## metQ, D-methionine-binding lipoprotein MetQ in Escherichia coli

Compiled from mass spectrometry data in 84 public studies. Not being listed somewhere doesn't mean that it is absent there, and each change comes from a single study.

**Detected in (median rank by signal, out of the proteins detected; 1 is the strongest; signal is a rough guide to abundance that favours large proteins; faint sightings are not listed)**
• cultured cells (Escherichia coli with Piromyces finnis)	#280 of 1600 (1 study)
• cultured cells	#330 of 1600 (67 studies, middle half 170 to 410)
• biofilm	#370 of 2100 (2 studies, 230 to 510)
• cultured cells (Escherichia coli with Escherichia phage hildybeyeler)	#460 of 2400 (1 study)
• adhered cells	#320 of 1000 (1 study)
• cultured cells (Escherichia coli with Escherichia virus T7)	#690 of 2700 (1 study)
• cultured cells (Escherichia coli with Eggerthella lenta)	#890 of 1300 (1 study)
• SNU-C5 cells (Homo sapiens with Escherichia coli)	#5400 of 9100 (1 study)

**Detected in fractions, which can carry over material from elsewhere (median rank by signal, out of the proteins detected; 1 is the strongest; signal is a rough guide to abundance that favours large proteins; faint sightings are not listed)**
• cultured cells, protein aggregates	#49 of 2400 (1 study)
• cultured cells, Tris/Triton X-100-soluble fraction	#38 of 820 (1 study)
• cultured cells, biomineralized gold nanoparticles	#24 of 230 (1 study)
• cultured cells, membranes	#80 of 1600 (2 studies, 15 to 140)
• cultured cells, membrane vesicles, gradient fraction 5	#120 of 2000 (1 study)
• cultured cells, membrane vesicles, gradient fraction 6	#120 of 2000 (1 study)
• cultured cells, membrane vesicles, gradient fraction 3	#120 of 1600 (1 study)
• cultured cells, insoluble fraction	#130 of 2000 (2 studies, 22 to 240)
• cultured cells, membrane vesicles, gradient fraction 4	#130 of 2000 (1 study)
• cultured cells, 40S particles	#110 of 1000 (1 study)
• cultured cells, 50S ribosomal particles	#100 of 860 (1 study)
• cultured cells, membrane vesicles, gradient fraction 7	#180 of 2000 (1 study)
• culture medium (Escherichia phage lambda with Escherichia coli)	#200 of 1500 (1 study)
• cultured cells, soluble fraction	#250 of 2100 (1 study)
• cultured cells, 30S ribosomal particles	#180 of 1000 (1 study)
• cultured cells, membrane vesicles, gradient fraction 8	#270 of 2000 (1 study)
• cultured cells, 20S particles	#210 of 1100 (1 study)
• cultured cells, extracellular vesicles	#160 of 580 (1 study)
• cultured cells, Tris/SDS-soluble fraction	#190 of 650 (1 study)
• cultured cells, OOPS interphase	#270 of 1100 (1 study)
• cultured cells, inclusion bodies	#300 of 1100 (1 study)
• cultured cells, soluble high molecular weight fraction	#410 of 1800 (1 study)

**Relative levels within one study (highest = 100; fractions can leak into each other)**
• fractions of cultured cells: membrane vesicles, gradient fraction 3 100, membrane vesicles, gradient fraction 4 99, membrane vesicles, gradient fraction 5 97, membrane vesicles, gradient fraction 6 86, down to membrane vesicles 41
• fractions of cultured cells: Tris/Triton X-100-soluble fraction 100, Tris/SDS-soluble fraction 16

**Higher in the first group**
• Escherichia coli cells; pta mutant vs wild type: 1.5-fold (n=3)
• Escherichia coli K-12 cells; norvaline added vs no addition, editing-deficient IleRS with clpB deletion: 2-fold (n=4)
• Escherichia coli K-12 cells; norvaline added vs no addition, editing-deficient IleRS: 2.4-fold (n=4)
• Escherichia coli W3110 Δrha cells carrying a rhamnose-inducible expression vector, grown in LB; periplasmic hGH production (DsbA signal peptide) vs empty vector: 2.5-fold (n=3)
• Escherichia coli W3110 Δrha cells carrying a rhamnose-inducible expression vector, grown in LB; periplasmic hGH production (Hbp signal peptide) vs empty vector: 2.8-fold (n=3)
• Escherichia coli W3110 Δrha cells carrying a rhamnose-inducible expression vector, grown in LB; periplasmic hGH production (OmpA signal peptide) vs empty vector: 2.8-fold (n=3)
• Escherichia coli W3110 Δrha cells carrying a rhamnose-inducible expression vector, grown in LB; periplasmic hGH production (PhoA signal peptide) vs empty vector: 2.1-fold (n=3)
• uropathogenic Escherichia coli CFT073 cells grown in MOPS glucose minimal medium; aerobic vs anaerobic growth, wild type: 1.7-fold (n=3)
• Escherichia coli K-12 cells growing in LB; 90 min outgrowth vs stationary phase (0 min): 2-fold (n=2)
• extraintestinal pathogenic Escherichia coli strain UTI89 grown in LB to mid-log phase; miaA deletion vs wild type: 1.8-fold (n=3)
• Escherichia coli K-12 DH5α cells grown in M9LB medium; early stationary phase vs exponential phase: 2-fold (n=3)
• Escherichia coli K-12 MG1655 cells grown in Gutnick minimal medium and nitrogen-starved for 24 h; hfq deletion vs wild type: 2-fold (n=3)
• Escherichia coli clinical isolate FI14 cultures in LB medium; recA deletion vs wild type, both treated with ciprofloxacin: 1.6-fold (n=6)
• formatotrophic engineered Escherichia coli strains carrying a mevalonate pathway plasmid, grown on formate and glucose; K4M-derived strains (cnFDH) vs K4e parent (psFDH), during mevalonate production: 2.6-fold (n=4)
• engineered formatotrophic Escherichia coli K4 strains carrying the mevalonate pathway plasmid; K4M* strain vs K4e parental strain, during mevalonate production: 2-fold (n=4)
• engineered formatotrophic Escherichia coli K4 strains carrying the mevalonate pathway plasmid; evolved K4Me1 vs K4e parental strain, during mevalonate production: 2.6-fold (n=4)
• engineered formatotrophic Escherichia coli K4 strains carrying the mevalonate pathway plasmid; evolved K4Me2 vs K4e parental strain, during mevalonate production: 3.4-fold (n=4)
• engineered formatotrophic Escherichia coli K4 strains; K4M* strain vs K4e parental strain: 2.1-fold (n=3); this study has 2 more such comparisons
• soluble fraction of E. coli delta metC cells grown in minimal medium to stationary phase; Resc4 expression vs natural metC expression: 2.2-fold (n=3)
• human SNU-C5 colorectal cancer cells; EPEC-0 infection (2 h) vs uninfected: 13-fold (n=2)
• human SNU-C5 colorectal cancer cells; EPEC-1 infection (2 h) vs uninfected: 84-fold (n=2)
• human SNU-C5 colorectal cancer cells; EPEC-2 infection (2 h) vs uninfected: 54-fold (n=2)
• human SNU-C5 colorectal cancer cells; EPEC-1 TirAA infection (2 h) vs uninfected: 93-fold (n=2)
• human SNU-C5 colorectal cancer cells; IFNγ priming vs no priming, both infected with EPEC-0 for 2 h: 1.4-fold (n=2)

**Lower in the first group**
• uropathogenic Escherichia coli CFT073 cells grown in MOPS glucose minimal medium; fur deletion vs wild type, anaerobic growth: 1.6-fold (n=3)
• Escherichia coli K-12 MG1655 cultures; lon E240K suppressor vs rnpA49 parent, both at 40 C: 1.4-fold (n=2)
• Escherichia coli K-12 MG1655 cultures; 5x rnpA49 amplification vs rnpA49 parent, both at 40 C: 1.6-fold (n=2)
• Escherichia coli BW25113 cells grown in M9 minimal medium; glucose plus casamino acids vs glucose only, wild type: 11-fold (n=3)
• Escherichia coli BW25113 cells grown in M9 minimal medium; glucose plus casamino acids vs glucose only, argR deletion: 11-fold (n=3)
• Escherichia coli cells grown in M9 minimal medium; glucose plus casamino acids vs glucose only, strain LY177: 8.6-fold (n=3)
• Escherichia coli BW25113 cells grown in Mueller Hinton broth, stationary phase; tolC ybjP double deletion vs wild type, stationary phase: 1.5-fold (n=3)

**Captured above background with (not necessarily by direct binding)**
• TALON pull-downs of membrane extracts from Escherichia coli BL21 cells overexpressing SecYEG; His-tagged SecYEG pull-down vs untagged SecYEG control, without cross-linking: 4.4-fold (n=4)
• anti-FLAG pull-downs of peptidisc-reconstituted membrane proteome from Escherichia coli K-12 cells; PpiD-SPA pull-down vs control pull-down: 2.1-fold (n=6)
• pull-downs from Escherichia coli MG1655 lysate with immobilized DXPS-ABP 1 adducts; DXPS-ABP 1 adduct pull-down vs biotin control: 3.2-fold (n=3, technical repeats)

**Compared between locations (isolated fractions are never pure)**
• Escherichia coli K-12 MG1655 cells grown in LB to early stationary phase; Tris/Triton X-100-soluble fraction vs Tris-soluble fraction: quantified only in Triton-soluble (n=3)
• Escherichia coli K-12 MG1655 cells grown in LB to early stationary phase; Tris/SDS-soluble fraction vs Tris-soluble fraction: quantified only in SDS-soluble (n=3)